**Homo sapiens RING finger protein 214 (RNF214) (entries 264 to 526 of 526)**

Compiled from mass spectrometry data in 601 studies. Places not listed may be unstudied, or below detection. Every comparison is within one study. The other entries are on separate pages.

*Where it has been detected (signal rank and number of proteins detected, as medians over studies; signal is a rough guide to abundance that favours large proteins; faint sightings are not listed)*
  RKO cells  no. 3500 of 7300 (3 studies, 2600 to 4700)
  HCCLM3 cells  no. 3100 of 5800 (1 study)
  umbilical vein endothelial cells  no. 3100 of 5900 (2 studies, 2500 to 3700)
  PL-21 cells  no. 3100 of 5700 (1 study)
  prostate cancer cells  no. 4000 of 9600 (1 study)
  liver  no. 3200 of 6100 (3 studies, 2800 to 4700)
  SIG-M5 cells  no. 3100 of 5800 (1 study)
  differentiated neural progenitor cells  no. 3200 of 5900 (1 study)
  transplanted colon organoids  no. 3400 of 6700 (1 study)
  NCI-H660 cells  no. 4000 of 9500 (1 study)
  mobilized peripheral blood CD34+ cells  no. 3800 of 8300 (1 study)
  H4 cells  no. 3000 of 5100 (1 study)
  PC-3 cells  no. 3500 of 7200 (6 studies, 2700 to 5300)
  Huh1 cells  no. 3200 of 5900 (2 studies, 2600 to 3900)
  AC16 cells (Homo sapiens with Severe acute respiratory syndrome coronavirus 2)  no. 2800 of 4400 (1 study)
  KURAMOCHI cells  no. 3000 of 5100 (1 study)
  HFF-1 cells  no. 3600 of 7200 (2 studies, 3300 to 3900)
  RD cells  no. 3700 of 7700 (2 studies, 2700 to 4700)
  cancer-associated fibroblasts  no. 3500 of 6700 (2 studies, 3300 to 3700)
  SW1463 cells  no. 4000 of 8600 (1 study)
  HepG2 cells  no. 3800 of 7800 (12 studies, middle half 2700 to 4100)
  AML cells  no. 3200 of 5700 (3 studies, 2200 to 3300)
  mammary epithelial and breast cancer cell lines  no. 2800 of 4300 (1 study)
  RPMI-8226 cells  no. 3400 of 6200 (2 studies, 2200 to 4500)
  hESC-derived organoids  no. 3600 of 7200 (1 study)
  BT-474 cells  no. 3300 of 5800 (4 studies, 2100 to 4300)
  SNU-387 cells  no. 3400 of 6300 (2 studies, 3000 to 3800)
  QBI-293 cells  no. 3600 of 7000 (1 study)
  colon mucosa  no. 3000 of 4900 (1 study)
  Calu-3 cells  no. 3700 of 7400 (2 studies, 3100 to 4300)
  iPSC-derived microglia  no. 3500 of 6500 (1 study)
  MCF-7 cells  no. 3800 of 7800 (11 studies, middle half 3100 to 4200)
  CA1 region of hippocampus  no. 3200 of 5300 (1 study)
  ovarian tumor  no. 3900 of 8100 (2 studies, 3800 to 4000)
  exocrine pancreas  no. 3600 of 6700 (1 study)
  RPTEC/TERT1 cells  no. 2700 of 4000 (1 study)
  RS4;11 cells  no. 3300 of 5800 (1 study)
  melanoma  no. 3700 of 7400 (2 studies, 3300 to 4200)
  aortic endothelial cells  no. 3400 of 6100 (2 studies, 2600 to 4300)
  MD55A3 cells  no. 3800 of 7700 (1 study)
  synovial membrane  no. 3600 of 7000 (1 study)
  A549-ACE2 cells  no. 3300 of 5700 (3 studies, 2900 to 3900)
  lung endothelial cells  no. 4000 of 8500 (1 study)
  H1299 cells  no. 3800 of 7500 (2 studies, 3200 to 4400)
  right atrium  no. 3200 of 5200 (2 studies, 2900 to 3500)
  Panc 10.05 cells  no. 3300 of 5500 (1 study)
  GP2d cells  no. 3500 of 6200 (1 study)
  brain endothelial cells  no. 4100 of 8500 (1 study)
  kidney endothelial cells  no. 4100 of 8500 (1 study)
  leukemic stem/progenitor cells  no. 3900 of 7800 (1 study)
  cardiac organoids  no. 3600 of 6600 (1 study)
  HPNE cells  no. 3100 of 4900 (1 study)
  brain  no. 3500 of 6300 (1 study)
  bronchial epithelial cells  no. 3300 of 5500 (1 study)
  pancreatic tumor  no. 4100 of 8200 (2 studies, 3500 to 4600)
  THP-1 macrophages  no. 3300 of 5600 (3 studies, 3000 to 3500)
  cardiac endothelial cells  no. 4100 of 8400 (1 study)
  kidney tubulointerstitium  no. 3700 of 6800 (1 study)
  A375R cells  no. 3400 of 5600 (1 study)
  pancreatic islets  no. 3700 of 6900 (1 study)
  Huh7 cells  no. 3900 of 7600 (7 studies, 3200 to 6000)
  HEK293A cells  no. 3000 of 4400 (1 study)
  bronchial epithelial cells (Homo sapiens with Severe acute respiratory syndrome-related coronavirus)  no. 3300 of 5400 (1 study)
  dentate gyrus  no. 3200 of 4900 (1 study)
  Huh7 cells (Homo sapiens with MERS coronavirus)  no. 3800 of 6900 (1 study)
  KGN cells  no. 3100 of 4600 (2 studies, 2800 to 3300)
  valve interstitial cells  no. 4000 of 7600 (1 study)
  MEL202 R625G-DEG cells  no. 4000 of 7900 (1 study)
  A431 cells  no. 4000 of 7900 (1 study)
  peripheral blood mononuclear cells  no. 3600 of 6100 (4 studies, 3000 to 4200)
  HK-2 cells (Homo sapiens with Severe acute respiratory syndrome coronavirus 2)  no. 3000 of 4300 (1 study)
  bladder cancer cell lines  no. 3200 of 4900 (1 study)
  T-REx-293 cells  no. 3800 of 7100 (2 studies, 3500 to 4200)
  brain microvascular endothelial cells  no. 3300 of 5300 (3 studies, 2800 to 3600)
  HEK293 Flp-In cells  no. 4200 of 8400 (1 study)
  pleura  no. 3400 of 5500 (1 study)
  SU.86.86 cells  no. 4100 of 7900 (1 study)
  LS1034 cells  no. 4100 of 7900 (1 study)
  colon cancer cells  no. 3600 of 6100 (1 study)
  MIA PaCa-2 cells  no. 3700 of 6500 (6 studies, 1400 to 4800)
  bone marrow plasma cells  no. 3600 of 5900 (1 study)
  LGG275 astrocytoma cells  no. 3400 of 5300 (1 study)
  prostate cancer organoids  no. 3900 of 7100 (1 study)
  U2OS cells  no. 4000 of 7500 (8 studies, middle half 3000 to 4500)
  Burkitt lymphoma tumor  no. 3300 of 4900 (1 study)
  bronchial epithelial cells (Homo sapiens with Severe acute respiratory syndrome coronavirus 2)  no. 3400 of 5400 (1 study)
  HLE-B3 cells  no. 3200 of 4600 (1 study)
  Flp-In T-REx 293 cells  no. 4300 of 8300 (1 study)
  colon  no. 3500 of 5600 (2 studies, 2400 to 4700)
  SaOS-2 cells  no. 3900 of 7000 (1 study)
  liver endothelial cells  no. 4300 of 8400 (1 study)
  EGI-1 cells  no. 3600 of 5800 (1 study)
  metastatic pancreatic ductal adenocarcinoma tumor  no. 3900 of 7000 (1 study)
  HPAF-II cells  no. 3300 of 4900 (1 study)
  HUVEC  no. 4300 of 8500 (3 studies, 2900 to 4400)
  blood outgrowth endothelial cells  no. 4300 of 8300 (1 study)
  pancreatic neuroendocrine neoplasm  no. 4000 of 7000 (1 study)
  IGROV1 cells  no. 3400 of 5200 (1 study)
  A-498 cells  no. 4100 of 7400 (1 study)
  astrocytes  no. 3300 of 4800 (2 studies, 2800 to 3800)
  left atrium  no. 3500 of 5300 (1 study)
  adrenal gland  no. 4000 of 6900 (2 studies, 3900 to 4100)
  RCC4 cells  no. 3800 of 6300 (1 study)
  lung adenocarcinoma cells  no. 4100 of 7100 (2 studies, 2300 to 5800)
  left ventricle  no. 3400 of 5000 (1 study)
  T cells  no. 3500 of 5300 (2 studies, 3400 to 3600)
  memory T cells  no. 3600 of 5500 (1 study)
  iPSC-derived cardiomyocytes  no. 3800 of 6200 (3 studies, 3600 to 4800)
  DKFZ-BT40 cells  no. 3600 of 5600 (1 study)
  hepatocytes  no. 3500 of 5100 (1 study)
  DLD-1 cells  no. 4600 of 8900 (3 studies, 3300 to 4700)
  endothelial colony forming cells  no. 4500 of 8300 (1 study)
  iPSC-derived macrophages  no. 3600 of 5300 (1 study)
  bone marrow mesenchymal stromal cells  no. 3800 of 5800 (1 study)
  SK-MEL-2 cells  no. 4000 of 6600 (1 study)
  cholangiocytes  no. 4300 of 7500 (1 study)
  synovial fibroblasts  no. 3800 of 6000 (1 study)
  esophagus  no. 3800 of 6000 (1 study)
  LNCaP cells  no. 4000 of 6400 (4 studies, 3300 to 4400)
  microglia  no. 4200 of 7200 (1 study)
  K029A cells  no. 4000 of 6600 (1 study)
  pancreatic cancer cells  no. 4200 of 7000 (2 studies, 3800 to 4500)
  MEG-01 cells  no. 4200 of 7300 (2 studies, 4100 to 4400)
  JeKo-1 cells  no. 3700 of 5500 (1 study)
  A549 cells (Homo sapiens with Influenza A virus)  no. 4700 of 8800 (2 studies, 4600 to 4700)
  gingival fibroblasts (Homo sapiens with Human alphaherpesvirus 1)  no. 3600 of 5200 (1 study)
  2-cell embryo  no. 3900 of 6100 (1 study)
  ML-2 cells  no. 3800 of 5800 (1 study)
  HUVEC-CS cells  no. 3900 of 5900 (1 study)
  articular chondrocytes  no. 4300 of 7200 (1 study)
  breast  no. 3900 of 5900 (1 study)
  AC16 cells  no. 4100 of 6500 (2 studies, 4000 to 4200)
  HMC3 cells  no. 4600 of 8100 (2 studies, 3600 to 5600)
  KM12 cells  no. 4200 of 6700 (1 study)
  gastric cancer cell lines  no. 4400 of 7500 (1 study)
  tumor pericytes  no. 3900 of 5600 (1 study)
  astrocytes (Homo sapiens with Severe acute respiratory syndrome coronavirus 2)  no. 3900 of 5600 (1 study)
  SKOV3-IP1 cells  no. 4200 of 6300 (1 study)
  iPSC-derived astrocytes  no. 4400 of 6900 (2 studies, 4000 to 4800)
  kidney cortex  no. 4200 of 6200 (1 study)
  organotypic epidermis  no. 4300 of 6700 (1 study)
  colorectal tumor  no. 5300 of 10000 (1 study)
  induced hepatocytes  no. 4100 of 5900 (1 study)
  NCI-H2030 cells  no. 4300 of 6200 (1 study)
  KYSE-270 cells  no. 5000 of 8300 (1 study)
  Huh7 cells (Homo sapiens with SARS coronavirus)  no. 4400 of 6500 (1 study)
  MelJuSo cells  no. 4500 of 6700 (1 study)
  U-87 MG cells  no. 4900 of 7900 (2 studies, 4100 to 5700)
  cervical squamous cell carcinoma cells  no. 4400 of 6300 (1 study)
  head and neck squamous cell carcinoma tumor  no. 5300 of 9200 (1 study)
  CD8+ CAR-T cells  no. 4400 of 6400 (1 study)
  thoracic aorta  no. 4700 of 6800 (1 study)
  IMR-90 cells  no. 4900 of 7500 (1 study)

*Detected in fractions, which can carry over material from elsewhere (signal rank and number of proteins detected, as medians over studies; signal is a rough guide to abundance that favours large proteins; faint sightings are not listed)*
  angular gyrus, sarkosyl-insoluble fraction  no. 990 of 7500 (1 study)
  HEK293F cells, sucrose cushion pellet  no. 540 of 2000 (1 study)
  HBEC34-KT cells, culture medium  no. 1300 of 5000 (1 study)

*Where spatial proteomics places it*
  cytosol, including cytoskeleton  HCC827 cells, MCF7 cells, NCI-H322 cells

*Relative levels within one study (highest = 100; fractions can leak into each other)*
  haematopoietic and lymphoid cancer cell lines 100, pleura cancer cell lines 63, soft tissue cancer cell lines 61, breast cancer cell lines 60, down to biliary tract cancer cell lines 30
  ABC-1 cells 100, RERF-LC-KJ cells 11, PC-3 cells 8
  HCC1187 cells 100, HCC1569 cells 82, HCC1937 cells 73, HCC70 cells 67, down to HCC1954 cells 52
  induced pluripotent stem cells 100, HT-29 cells 68, RKO cells 45
  ME-1 cells 100, KG-1a cells 89, HEL92.1.7 cells 80, UT-7 cells 57, down to ML-2 cells 22
  COR-L24 cells 100, TT cells 70, SU.86.86 cells 44, KYSE-270 cells 25
  HLE cells 100, HLF cells 78, PLC/PRF/5 cells 58, HuH-6 cells 55, down to PH5CH hepatocytes 26
  BLM cells 100, K562 cells 98, Jurkat cells 91, NCI-H1975 cells 85, down to A431 cells 47
  MIA PaCa-2 cells 100, PANC-1 cells 55, AsPC-1 cells 35, SW1990 cells 34, down to Panc 10.05 cells 26
  HEK293 cells 100, K562 cells 91, GAMG cells 53, Jurkat cells 49, down to HepG2 cells 6
  HLE cells 100, HLF cells 77, PLC/PRF/5 cells 58, Huh-6 cells 55, down to PH5CH-LTm cells 24
  fractions of neural stem cells: cytosol 100, whole 89, nucleus 36
  MDA-MB-231 cells 100, BT-549 cells 68, MCF10A cells 45

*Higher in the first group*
  BT-549 triple-negative breast cancer cells vs non-tumorigenic MCF-10A cells [human BT-549 breast cancer cells vs human MCF-10A breast epithelial cells]: 1.5x (n=9)
  CSC-enriched spheroids in serum-free 3D culture vs adherent parental cells in serum-containing medium [human HCT116 colorectal cancer cells]: 2.6x (n=3)
  C6L-deleted vs wild-type vaccinia virus infection (12 h) [human HFFF-TERT fibroblasts]: 1.6x (n=3)
  MG132 (from 2 h after infection) vs no MG132, in vaccinia virus infection at 12 h [human HFFF-TERT fibroblasts]: 1.5x (n=3)
  iPSC 201B7 vs parental dermal fibroblasts [human induced pluripotent stem cells 201B7 vs human dermal fibroblasts HDF1388 in culture]: 1.5x (n=3)
  chronic BRAF-inhibitor resistant vs parental, both DMSO-treated [human K029A melanoma cells]: 1.9x (n=3)
  day 15 of differentiation vs day 0, wild type [human LUHMES cells differentiated towards neurons in culture]: 1.5x (n=3)
  MDA-MB-231 triple-negative breast cancer cells vs non-tumorigenic MCF-10A cells [human MDA-MB-231 breast cancer cells vs human MCF-10A breast epithelial cells]: 2.2x (n=9)

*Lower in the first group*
  TGS1 knockdown vs control shRNA [human acute myeloid leukaemia cells]: 1.6x (n=3)
  cortical organoids (IDMA medium) vs undifferentiated iPSCs [10-week cortical organoids differentiated from human induced pluripotent stem cells vs human induced pluripotent stem cells (UCLiOO017-A-1 line)]: 1.5x (n=3)
  cortical organoids (BrainPhys medium) vs undifferentiated iPSCs [10-week cortical organoids differentiated from human induced pluripotent stem cells vs human induced pluripotent stem cells (UCLiOO017-A-1 line)]: 3.8x (n=3)
  MG132 vs DMSO in cysteine-free medium [human HEK293T cells]: 2x (n=4)
  MLN4924 vs DMSO in cysteine-free medium [human HEK293T cells]: 1.6x (n=4)
  HCMV infection (72 h) vs mock, in wild-type cells [human HFF-1 foreskin fibroblasts]: 1.6x (n=4)
  vaccinia virus 12 h vs 18 h mock [human HFFF-TERT fibroblasts]: 1.6x (n=3)
  vaccinia virus 18 h vs 18 h mock [human HFFF-TERT fibroblasts]: 1.7x (n=3)
  venetoclax-azacitidine resistant subline vs parental [human HL-60 acute myeloid leukemia cells]: 4x (n=4)
  narciclasine (24 h) vs DMSO [human HMC3 microglial cells]: 1.6x (n=3)
  Torin2 (24 h) vs DMSO [human HMC3 microglial cells]: 1.8x (n=3)
  day 17 of differentiation vs day 0 [human induced pluripotent stem cells differentiated into keratinocytes in culture]: 1.5x (n=5)
  day 5 vs day 0 of doxycycline-induced NGN3 differentiation [human NGN3-inducible iPSC-derived neurons (NGN3m line) differentiated in culture]: 1.9x (n=3)
  day 5 vs day 3 of doxycycline-induced NGN3 differentiation [human NGN3-inducible iPSC-derived neurons (NGN3m line) differentiated in culture]: 1.8x (n=3)
  day 7 of differentiation vs day 0 iPSCs [human Ff-I01 iPSCs differentiated into hepatocyte-like cells in 2D culture]: 2x (n=3)
  day 9 of differentiation vs day 0 iPSCs [human Ff-I01 iPSCs differentiated into hepatocyte-like cells in 2D culture]: 1.4x (n=3)
  day 11 of differentiation vs day 0 iPSCs [human Ff-I01 iPSCs differentiated into hepatocyte-like cells in 2D culture]: 1.5x (n=3)
  day 13 of differentiation vs day 0 iPSCs [human Ff-I01 iPSCs differentiated into hepatocyte-like cells in 2D culture]: 1.7x (n=3); this study has 2 more such comparisons
  PMA vs untreated, in SNORD127-inactivated cells [human K562 cells with SNORD127 gene inactivated]: 1.7x (n=3)
  co-culture with neural progenitor cells vs spheroids alone [human MCF-7 breast cancer cells FACS-sorted from 3D spheroids]: 1.3x (n=4)
  500 nM brequinar (7 days) vs DMSO [human PaTu-8902 pancreatic cancer cells]: 1.3x (n=3)
  day 8 vs day 0 of neuronal induction, 3D culture [human ReNcell neural stem cells differentiated into neurons]: 1.3x (n=2)
  day 18 vs day 0 of neuronal induction, 3D culture [human ReNcell neural stem cells differentiated into neurons]: 1.8x (n=2)
  CTCF degradation by IAA (48 h) vs untreated [human SEM B-cell acute lymphoblastic leukemia cells carrying an auxin-inducible degron on CTCF]: 1.4x (n=3)
  retinoic acid in 10% FBS for 6 days vs undifferentiated [human SH-SY5Y neuroblastoma cells]: 1.6x (n=3)
  Semliki Forest virus infection vs mock [human THP-1 cells]: 2x (n=4)

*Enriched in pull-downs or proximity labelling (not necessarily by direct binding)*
  FLAG-TurboID-UPF1 vs FLAG-TurboID alone, in SMG7 knockout cells with SMG5 knockdown [streptavidin pull-downs of biotinylated proteins from human Flp-In T-REx 293 cells expressing FLAG-TurboID constructs]: quantified only in UPF1 KO+SMG5 KD (n=3)
  RNA1.2 sense probe vs antisense probe [lncRNA RAP-MS pull-downs from human foreskin fibroblasts lytically infected with HCMV Toledo]: quantified only in RNA1.2 sense (n=2)
  RNA4.9 sense probe vs antisense probe [lncRNA RAP-MS pull-downs from human foreskin fibroblasts lytically infected with HCMV Toledo]: quantified only in RNA4.9 sense (n=2)
  HA-miniTurboID-DPP9 S730A pull-down vs cells without bait, both with thapsigargin [streptavidin pull-downs of biotinylated proteins from human HEK293 DPP9 knockout Flp-In T-REx cells]: 7.5x (n=2)
  anti-CCT3 IP vs mock IgG IP, cytoplasmic fraction [pull-downs from the cytoplasmic fraction of DSP-crosslinked human HEK293-F cells]: quantified only in cytoplasm CCT3 (n=4)
  anti-CCT3 IP vs mock IgG IP, nuclear fraction [pull-downs from the nuclear fraction of DSP-crosslinked human HEK293-F cells]: quantified only in nucleus CCT3 (n=4)
  anti-TOMM20 antibody vs control IgG [antibody-guided proximity-labeling pull-downs from human HEK293T cells]: 6x (n=3)
  wild-type TTP-APEX2 pull-down vs GFP-APEX2 control [streptavidin pull-downs of APEX2-labelled proteins from doxycycline-induced human HEK293T cells expressing APEX2 fusion constructs]: 2.2x (n=3)
  TurboID::SQSTM1 pull-down vs TurboID alone [streptavidin pull-downs of biotinylated proteins from human HEK-293T cells transduced with lentiviral constructs]: 2.2x (n=4)
  NUDT5-3xFlag pull-down vs untagged control pull-down [anti-FLAG pull-downs from human HEK293T cells]: 2.8x (n=3, technical repeats)
  UltraID-MALT1 wild type vs UltraID-P2A-MALT1 control [streptavidin pull-downs of biotin-labelled proteins from MALT1-knockout Jurkat cells reconstituted with UltraID constructs]: quantified only in UltraID-MALT1 wt (n=3)
  TurboID-CSN5 with biotin vs without biotin [streptavidin pull-downs from human RPMI8226 cells expressing TurboID-CSN5]: 6x (n=3)
  MX2-TurboID fusion vs TurboID released from MX2 (T2A control), no interferon [streptavidin pull-downs of biotinylated proteins from human U87-MG cells expressing doxycycline-induced MX2 constructs with TurboID]: 2.4x (n=4)

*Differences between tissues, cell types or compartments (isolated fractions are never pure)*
  nucleus vs cytosol, resting cells [Homo sapiens CD4+ T cells]: 3.5x lower (n=3)
  membrane/organelle fraction vs cytosol, resting cells [Homo sapiens CD4+ T cells]: 2.1x lower (n=3)
  nuclear fraction vs cytoplasmic fraction [Homo sapiens HEK293F cells]: 1.7x lower (n=4)
  microsomes vs cell lysate [human HEK293T cells expressing cleavable epitope-tagged SEC61b]: 1.4x lower (n=3)
  HepG2 cells vs PH5CH hepatocytes [Homo sapiens]: 1.6x higher (n=3)
  HLE cells vs PH5CH hepatocytes [Homo sapiens]: 3.8x higher (n=3)
  HT-29 cells vs iPSCs [Homo sapiens]: 1.5x lower (n=3)
  nucleus vs whole cell input [human neural stem cells]: 2.3x lower (n=4)
  nucleus vs cytosol [human neural stem cells]: 2.6x lower (n=4)
  RKO cells vs iPSCs [Homo sapiens]: 2.2x lower (n=3)

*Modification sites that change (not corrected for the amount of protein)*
  S105 phosphorylation (Q8ND24): 10% serum (10 min) vs untreated [human cardiac myocytes (HCM) in culture]: 10x lower (n=4)
  S15 phosphorylation (Q8ND24): 10% serum (10 min) vs untreated [human cardiac myocytes (HCM) in culture]: 1.8x lower (n=4)
  S15 phosphorylation (Q8ND24): cisplatin for 24 h vs untreated, V5-CT45 cells [human OVCAR5 ovarian cancer cells]: 1.9x lower (n=4)
  S15 phosphorylation (Q8ND24): DYRK1A(WT)-SFB overexpression vs parental [human RPE-1 retinal pigment epithelial cells]: 1.6x lower (n=4)
  S154 phosphorylation (Q8ND24): 30 min anti-IgM stimulation vs unstimulated, both with DMSO solvent [human BL-2 Burkitt lymphoma cells]: 1.4x lower (n=2)
  S154 phosphorylation (Q8ND24): cisplatin for 24 h vs untreated, V5-CT45 cells [human OVCAR5 ovarian cancer cells]: 1.9x lower (n=4)
  S154 phosphorylation (Q8ND24): vvDD-IL2 vaccinia virus infection vs mock [human PANC-1 pancreatic carcinoma cells]: 1.7x lower (n=4)
  S154 phosphorylation (Q8ND24): MRTX1257 (24 h) vs DMSO [human SW837 colorectal cancer cells]: 1.4x lower (n=4)
  S154 phosphorylation (Q8ND24): MRTX1257 (72 h) vs DMSO [human SW837 colorectal cancer cells]: 1.3x lower (n=4)
  S176 phosphorylation (Q8ND24): DYRK1B-SFB overexpression (doxycycline, 36 h) vs DYRK1B control line [human RPE1 epithelial cells]: 3.9x higher (n=2)
  S200 phosphorylation (Q8ND24): 10% serum (10 min) vs untreated [human DLD-1 cells]: 6.7x higher (n=4)
  S27 phosphorylation (Q8ND24): 4 days vs 0 min of differentiation [human pluripotent stem cells differentiating into cerebral organoids]: 1.6x higher (n=4)
  S4 phosphorylation (Q8ND24): USP7 inhibitor (2 h) vs untreated [human retinal pigment epithelial cells]: 1.4x lower (n=3)
  S4 phosphorylation (Q8ND24): USP7 inhibitor (4 h) vs untreated [human retinal pigment epithelial cells]: 1.6x lower (n=2)
  S40 phosphorylation (Q8ND24): vvDD-IL2 vaccinia virus infection vs mock [human PANC-1 pancreatic carcinoma cells]: 1.4x lower (n=4)
  S47 phosphorylation (Q8ND24): vvDD-IL2 vaccinia virus infection vs mock [human PANC-1 pancreatic carcinoma cells]: 1.6x lower (n=4)
  S494 phosphorylation (Q8ND24): 10% serum (10 min) vs untreated [human BT-474 cells]: 38x lower (n=4)
  S497 phosphorylation (Q8ND24): SARS-CoV-2 infection (24 h) vs mock [human A549-ACE2 cells]: 5.9x lower (n=3)
  S497 phosphorylation (Q8ND24): 10% serum (10 min) vs untreated [human BT-474 cells]: 2.4x higher (n=4)
  S501 phosphorylation (Q8ND24): 10% serum (10 min) vs untreated [human BT-474 cells]: 1.7x higher (n=4)
  S501 phosphorylation (Q8ND24): 10% serum (10 min) vs untreated [human cardiac myocytes (HCM) in culture]: 1.7x higher (n=4)
  S501 phosphorylation (Q8ND24): Salmonella infection (30 min) vs uninfected [human HCT116 cells]: 1.8x higher (n=3)
  S501 phosphorylation (Q8ND24): 10% serum (10 min) vs untreated [human ML-1 cells]: 2.1x higher (n=4)
  S501 phosphorylation (Q8ND24): additional 10% serum (10 min) vs untreated [human SU-DHL-4 cells]: 67x lower (n=4)
  S51 phosphorylation (Q8ND24): 10% serum (10 min) vs untreated [human cardiac myocytes (HCM) in culture]: 5.1x higher (n=4)
  S51 phosphorylation (Q8ND24): 10% serum (10 min) vs untreated [human HepG2 cells]: 11x higher (n=4)
  S51 phosphorylation (Q8ND24): 10% serum (10 min) vs untreated [human ML-1 cells]: 20x higher (n=4)
  S511 phosphorylation (Q8ND24): 10% serum (10 min) vs untreated [human cardiac myocytes (HCM) in culture]: 1.5x lower (n=4)
  S511 phosphorylation (Q8ND24): 10% serum (10 min) vs untreated [human HaCaT cells]: 4.4x lower (n=4)
  S511 phosphorylation (Q8ND24): SCF (8 min) vs untreated [human skin-derived mast cells cultured from skin]: 2.7x lower (n=3)
  S511 phosphorylation (Q8ND24): SCF (30 min) vs untreated [human skin-derived mast cells cultured from skin]: 2.9x lower (n=3)
  S511 phosphorylation (Q8ND24): SCF (8 min) vs untreated [human skin-derived mast cells cultured from foreskin tissue]: 2.7x lower (n=3)
  S511 phosphorylation (Q8ND24): SCF (30 min) vs untreated [human skin-derived mast cells cultured from foreskin tissue]: 2.9x lower (n=3)
  S511 phosphorylation (Q8ND24): 10 µM ALGERNON (72 h) vs untreated [human U251 glioblastoma cells]: 2.8x lower (n=4)
  S519 phosphorylation (Q8ND24): 10% serum (10 min) vs untreated [human BT-474 cells]: 2.5x higher (n=4)
  S530 phosphorylation (Q8ND24): 10% serum (10 min) vs untreated [human HepG2 cells]: 90x lower (n=4)